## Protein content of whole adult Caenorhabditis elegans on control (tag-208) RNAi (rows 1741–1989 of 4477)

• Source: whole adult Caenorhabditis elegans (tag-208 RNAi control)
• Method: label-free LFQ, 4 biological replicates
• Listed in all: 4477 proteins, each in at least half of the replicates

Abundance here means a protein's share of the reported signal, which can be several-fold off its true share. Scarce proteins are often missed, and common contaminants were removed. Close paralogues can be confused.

rank,gene,protein_name,abundance (ppm)
1741,hrg-7,Aspartic protease 10,54
1742,deps-1,P-granule-associated protein deps-1,54
1743,sco-1,SCO (Yeast Suppressor of Cytochrome Oxidase deficiency) homolog,54
1744,dylt-1,DYnein Light chain (Tctex type),54
1745,cdc-42,Cell division control protein 42 homolog,53
1746,CELE_K07F5.15,Leydig cell tumor 10 kDa protein homolog,53
1747,lem-2,LEM protein 2,53
1748,lsm-7,LSM Sm-like protein,53
1749,unc-11,Phosphatidylinositol-binding clathrin assembly protein unc-11,53
1750,CELE_F35A5.8,SH3 domain-containing GRB2-like protein B1,53
1751,mrps-22,"Mitochondrial Ribosomal Protein, Small",53
1752,CELE_T12B3.3,GP-PDE domain-containing protein,53
1753,C35D10.6,NADP-dependent oxidoreductase domain-containing protein,53
1754,hsb-1,Heat Shock factor Binding protein,53
1755,CELE_F25H2.4,MPN domain-containing protein,53
1756,lipl-5,Lipase lipl-5,53
1757,CELE_Y54E10BR.4,RNA-binding protein NOB1,53
1758,F14E5.2,Golgi apparatus protein 1 homolog,53
1759,CELE_Y71G12B.6,NAD(P)-binding domain-containing protein,53
1760,mmaa-1,"Methylmalonic aciduria type A homolog, mitochondrial",53
1761,trm-1,tRNA (guanine(26)-N(2))-dimethyltransferase,52
1762,CELE_D1081.7,HTH OST-type domain-containing protein,52
1763,CELE_F55H12.4,DB domain-containing protein,52
1764,mrps-9,Small ribosomal subunit protein uS9m,52
1765,CELE_F01F1.15,DUF3456 domain-containing protein,52
1766,rpoa-2,DNA-directed RNA polymerase I subunit RPA2 homolog,52
1767,C30F12.5,AbLIM_anchor domain-containing protein,52
1768,cdr-6,CaDmium Responsive,52
1769,bcas-2,BCAS splicing factor homolog,52
1770,isw-1,Chromatin-remodeling complex ATPase chain isw-1,52
1771,C01B10.11,DUF7596 domain-containing protein,52
1772,gst-4,Glutathione S-transferase 4,52
1773,col-80,Putative cuticle collagen 80,52
1774,CELE_R08E5.3,Methyltransferase domain-containing protein,52
1775,ugt-23,UDP-glucuronosyltransferase,52
1776,smg-2,Regulator of nonsense transcripts 1,52
1777,ifo-1,Intermediate Filament Organize,52
1778,gsto-1,Glutathione transferase omega-1,51
1779,C26B9.5,Serine protease K12H4.7,51
1780,daf-31,N-alpha-acetyltransferase daf-31,51
1781,lin-5,Spindle apparatus protein lin-5,51
1782,C02F5.3,Uncharacterized GTP-binding protein C02F5.3,51
1783,col-92,COLlagen,51
1784,Y51H4A.7,Probable urocanate hydratase,51
1785,C44C10.9,CX domain-containing protein,51
1786,pho-1,Intestinal acid phosphatase,51
1787,CELE_F09B9.4,Uncharacterized protein,51
1788,ife-2,Eukaryotic translation initiation factor 4E-2,51
1789,tps-2,"Alpha,alpha-trehalose-phosphate synthase [UDP-forming] 2",51
1790,taco-1,Translational Activator of Cytochrome c Oxidase,51
1791,mpst-3,Sulfurtransferase,51
1792,erh-2,Enhancer of rudimentary homolog 2,51
1793,C04G2.9,Nematode Specific Peptide family,51
1794,CELE_F18C12.3,Serum response factor-binding protein 1,51
1795,col-159,COLlagen,50
1796,W09H1.5,"Enoyl-[acyl-carrier-protein] reductase, mitochondrial",50
1797,dhs-3,Protein dhs-3,50
1798,clk-1,"NADPH-dependent 3-demethoxyubiquinone 3-hydroxylase, mitochondrial",50
1799,rpc-1,DNA-directed RNA polymerase subunit,50
1800,CELE_F40F8.11,NADAR domain-containing protein,50
1801,Y92H12BL.1,Threonylcarbamoyladenosine tRNA methylthiotransferase,50
1802,glt-1,Excitatory amino acid transporter,50
1803,dhs-21,L-xylulose reductase,50
1804,CELE_F56C9.6,ZM domain-containing protein,50
1805,rsks-1,Ribosomal protein S6 kinase beta,50
1806,hrpf-1,HnRNP F homolog,50
1807,syp-4,Synaptonemal complex protein 4,50
1808,cyn-6,Peptidyl-prolyl cis-trans isomerase 6,50
1809,cec-1,Chromo domain-containing protein cec-1,50
1810,ymel-1,ATP-dependent zinc metalloprotease YME1 homolog,50
1811,hcf-1,Host cell factor homolog hcf-1,50
1812,mrpl-41,Large ribosomal subunit protein mL41,50
1813,pqn-70,Prion-like-(Q/N-rich)-domain-bearing protein,50
1814,CELE_W04G3.5,Ribose-phosphate pyrophosphokinase N-terminal domain-containing protein,50
1815,haao-1,"3-hydroxyanthranilate 3,4-dioxygenase",50
1816,CELE_R07B7.2,PUM-HD domain-containing protein,49
1817,nft-1,Nitrilase and fragile histidine triad fusion protein NitFhit,49
1818,F37F2.2,Probable signal recognition particle 19 kDa protein,49
1819,C35A5.8,Exportin-7,49
1820,rme-2,Receptor Mediated Endocytosis,49
1821,glh-2,ATP-dependent RNA helicase glh-2,49
1822,dif-1,Protein dif-1,49
1823,nep-22,NEPrilysin metallopeptidase family,49
1824,CELE_M02H5.8,30S ribosomal protein S15,49
1825,CELE_M04F3.4,EF-hand domain-containing protein,49
1826,rab-7,RAB family,49
1827,B0001.4,Probable uridine-cytidine kinase,49
1828,gld-2,Poly(A) RNA polymerase gld-2,49
1829,mlt-11,Papilin,49
1830,CELE_F07A11.5,Ribokinase,49
1831,CELE_Y25C1A.13,"Delta(3,5)-Delta(2,4)-dienoyl-CoA isomerase, mitochondrial",49
1832,CELE_Y47G6A.33,C6 domain-containing protein,49
1833,CELE_Y69A2AR.28,PEST proteolytic signal-containing nuclear protein,49
1834,dao-3,Dauer or Aging adult Overexpression,49
1835,rhi-1,Probable rho GDP-dissociation inhibitor,49
1836,hrpf-2,HnRNP F homolog,49
1837,ttr-46,Transthyretin-like protein 46,49
1838,mpk-1,Mitogen-activated protein kinase mpk-1,49
1839,faah-4,Monoglyceride lipase faah-4,49
1840,CELE_F39H2.3,Aminomethyltransferase folate-binding domain-containing protein,48
1841,cdc-5l,Cell Division Cycle related,48
1842,CELE_Y116A8C.27,ATP synthase mitochondrial F1 complex assembly factor 2,48
1843,ugt-58,Putative UDP-glucuronosyltransferase ugt-58,48
1844,CELE_F19C7.1,Secreted protein,48
1845,cht-3,Chitinase-like protein C25A8.4,48
1846,ufd-2,Ubiquitin conjugation factor E4 ufd-2,48
1847,puf-5,Pumilio domain-containing protein 5,48
1848,mrpl-40,"Mitochondrial Ribosomal Protein, Large",48
1849,nifk-1,NIFK homolog,48
1850,CELE_Y37E11B.5,tRNA-dihydrouridine(47) synthase,48
1851,CELE_F43C9.2,EF-hand domain-containing protein,48
1852,kgb-1,GLH-binding kinase 1,48
1853,teg-4,Tumorous Enhancer of Glp-1(Gf),48
1854,ptr-21,PaTched Related family,48
1855,prmt-5,Protein arginine N-methyltransferase 5,48
1856,clec-87,C-type lectin domain-containing protein 87,48
1857,rsp-4,"Probable splicing factor, arginine/serine-rich 4",48
1858,F55F8.3,Periodic tryptophan protein 2 homolog,48
1859,arx-3,Actin-related protein 2/3 complex subunit,48
1860,mrpl-54,"Mitochondrial Ribosomal Protein, Large",47
1861,sdpn-1,SynDaPiN (Synaptic dynamin binding protein) homolog,47
1862,CELE_K09G1.1,MARVEL domain-containing protein,47
1863,CELE_F33H2.6,Regulator of microtubule dynamics protein 1,47
1864,dnj-30,DNaJ domain (Prokaryotic heat shock protein),47
1865,CELE_F56B3.11,Mitochondrial import inner membrane translocase subunit Tim21,47
1866,cdk-1,Cyclin-dependent kinase 1,47
1867,pqn-83,Prion-like-(Q/N-rich)-domain-bearing protein,47
1868,wrk-1,Wrapper/Rega-1/Klingon homolog,47
1869,F54C8.7,Uncharacterized protein F54C8.7,47
1870,mct-2,MonoCarboxylate Transporter family,47
1871,unc-18,Acetylcholine regulator unc-18,47
1872,F42H10.3,LIM and SH3 domain protein F42H10.3,47
1873,tax-6,Serine/threonine-protein phosphatase 2B catalytic subunit,47
1874,CELE_W04C9.2,MICOS complex subunit MIC13,47
1875,C16C2.4,BSD domain-containing protein,47
1876,ttr-48,TransThyretin-Related family domain,47
1877,hacd-1,Hydroxy-Acyl-CoA Dehydrogenase,47
1878,pfas-1,Probable phosphoribosylformylglycinamidine synthase,47
1879,prdh-1,"Proline dehydrogenase 1, mitochondrial",47
1880,CELE_D1054.3,SGS domain-containing protein,46
1881,dlat-2,DihydroLipoyllysine-residue AcetylTransferase,46
1882,tag-267,Major sperm protein,46
1883,fkb-4,Peptidylprolyl isomerase,46
1884,CELE_T28A11.2,T20D4.11-like domain-containing protein,46
1885,C24D10.6,CHCH domain-containing protein,46
1886,CELE_W05H12.4,Uncharacterized protein,46
1887,CELE_F17C8.9,Aspartate dehydrogenase domain-containing protein,46
1888,CELE_ZK822.2,SXP/RAL-2 family protein Ani s 5-like cation-binding domain-containing protein,46
1889,cdr-2,CaDmium Responsive,46
1890,C28G1.5,RING-type domain-containing protein,46
1891,tbh-1,Tyramine beta-hydroxylase,46
1892,ddi-1,Protein DDI1 homolog 1,46
1893,CELE_D2030.2,"ATP-dependent Clp protease ATP-binding subunit clpX-like, mitochondrial",46
1894,mix-1,Mitotic chromosome and X-chromosome-associated protein mix-1,46
1895,lpd-6,LiPid Depleted,46
1896,spp-10,SaPosin-like Protein family,46
1897,dnj-25,Auxilin,46
1898,CELE_F25E2.2,Abnormal cell migration protein 18-like fibronectin type I domain-containing protein,45
1899,gln-5,GLutamiNe synthetase (Glutamate-ammonia ligase),45
1900,spcs-3,Signal peptidase complex subunit 3,45
1901,pcp-1,Putative serine protease pcp-1,45
1902,CELE_Y38E10A.24,Complex I-B12,45
1903,dnj-23,DNaJ domain (Prokaryotic heat shock protein),45
1904,mrpl-9,"Mitochondrial Ribosomal Protein, Large",45
1905,nspd-2,"Nematode Specific Peptide family, group D",45
1906,cth-1,CystaTHionine gamma lyase,45
1907,prp-6,Yeast PRP (Splicing factor) related,45
1908,crn-2,Cell death-related nuclease 2,45
1909,CELE_Y48G10A.3,Protein NDRG3,45
1910,CELE_Y76B12C.3,Selenoprotein F,45
1911,CELE_ZK973.9,SS18 N-terminal domain-containing protein,45
1912,eppl-1,Ethanolamine-phosphate phospho-lyase homolog 1,45
1913,dcaf-1,DDB1- and CUL4-associated factor homolog 1,45
1914,coa-7,Cytochrome c oxidase assembly factor 7 homolog,45
1915,CELE_D1054.8,"DeHydrogenases, Short chain",45
1916,ben-1,Tubulin beta chain,45
1917,txdc-9,Thioredoxin domain-containing protein 9,45
1918,sel-13,Suppressor/Enhancer of Lin-12,45
1919,gst-6,Probable glutathione S-transferase 6,45
1920,pges-2,ProstaGlandin E Synthase homolog,45
1921,mrps-31,Small ribosomal subunit protein mS31,45
1922,rhr-1,RH (Rhesus) antigen Related,44
1923,ani-2,Anillin-like protein 2,44
1924,ani-1,Anillin-like protein 1,44
1925,CELE_F42C5.9,PH domain-containing protein,44
1926,rnst-2,Ribonuclease T2 protein rnst-2,44
1927,CELE_F53F1.3,NADP-dependent oxidoreductase domain-containing protein,44
1928,cec-5,C.Elegans Chromodomain protein,44
1929,CELE_R13H4.2,Uncharacterized protein,44
1930,mrpl-28,"Mitochondrial Ribosomal Protein, Large",44
1931,ges-1,Gut esterase 1,44
1932,eat-3,"Dynamin-like GTPase OPA1, mitochondrial",44
1933,rbm-26,RNA Binding Motif protein homolog,44
1934,pcyt-2.1,Phosphocholine CYtidylylTransferase,44
1935,trd-1,Tetratricopeptide repeat-containing protein trd-1,44
1936,ZK1127.4,Protein BCCIP homolog,44
1937,hex-1,Beta-hexosaminidase A,44
1938,dhs-14,"DeHydrogenases, Short chain",44
1939,mrps-34,"Mitochondrial Ribosomal Protein, Small",43
1940,let-268,Multifunctional procollagen lysine hydroxylase and glycosyltransferase,43
1941,ule-2,Uterine Lumin Expressed/locailized,43
1942,CELE_F55B11.3,DUF19 domain-containing protein,43
1943,C01G10.9,Methylthioribose-1-phosphate isomerase,43
1944,CELE_K11D12.7,BPTI/Kunitz inhibitor domain-containing protein,43
1945,ifb-2,Intermediate filament protein ifb-2,43
1946,npp-15,Nuclear pore complex protein 15,43
1947,pro-3,Protein SDA1 homolog,43
1948,CELE_Y14H12B.1,C2H2-type domain-containing protein,43
1949,CELE_K11D12.13,BPTI/Kunitz inhibitor domain-containing protein,43
1950,gls-1,Germline survival defective-1,43
1951,twk-18,TWiK family of potassium channels protein 18,43
1952,skr-4,SKp1 Related (Ubiquitin ligase complex component),43
1953,atgp-1,Amino acid Transporter GlycoProtein subunit,43
1954,spds-1,Spermidine synthase,43
1955,dcs-1,m7GpppX diphosphatase,43
1956,CELE_Y69A2AR.21,Coiled-coil domain-containing protein 12,43
1957,ttr-35,TransThyretin-Related family domain,43
1958,mrps-35,"Mitochondrial Ribosomal Protein, Small",43
1959,CELE_W02D3.12,"Succinate dehydrogenase assembly factor 4, mitochondrial",43
1960,mec-12,Tubulin alpha-3 chain,43
1961,bpl-1,Biotin Protein Ligase,43
1962,gsnl-1,Gelsolin-like protein 1,43
1963,hda-1,Histone deacetylase 1,43
1964,prp-17,Yeast PRP (Splicing factor) related,43
1965,cul-2,Cullin-2,43
1966,nbet-1,BET1 homolog,43
1967,E02H1.6,Adenylate kinase isoenzyme 6 homolog,43
1968,dhp-1,Dihydropyrimidinase 1,43
1969,tag-10,DPPIV_N domain-containing protein,43
1970,aos-1,SUMO-activating enzyme subunit aos-1,43
1971,bca-1,Beta carbonic anhydrase 1,43
1972,cdr-4,CaDmium Responsive,42
1973,CELE_T24C12.3,Carbohydrate kinase PfkB domain-containing protein,42
1974,ipla-1,Intracellular phospholipase A1,42
1975,C15F1.1,ShKT domain-containing protein,42
1976,ntl-9,NOT-Like (Yeast CCR4/NOT complex component),42
1977,cogc-6,Conserved oligomeric Golgi complex subunit 6,42
1978,hpl-2,Chromobox protein homolog hpl-2,42
1979,kin-10,Casein kinase II subunit beta,42
1980,col-73,COLlagen,42
1981,fce-1,CAAX prenyl protease 1 homolog,42
1982,CELE_F22G12.4,ANK_REP_REGION domain-containing protein,42
1983,CELE_K10C3.5,Elongation factor-like 1,42
1984,CELE_W03F8.4,EKC/KEOPS complex subunit TPRKB,42
1985,CELE_K07A12.1,Nulp1-pending protein,42
1986,sptl-3,Serine palmitoyltransferase 3,42
1987,rskn-2,Putative ribosomal protein S6 kinase alpha-2,42
1988,ZC262.2,Uncharacterized protein ZC262.2,42
1989,ddx-27,DEAD boX helicase homolog,42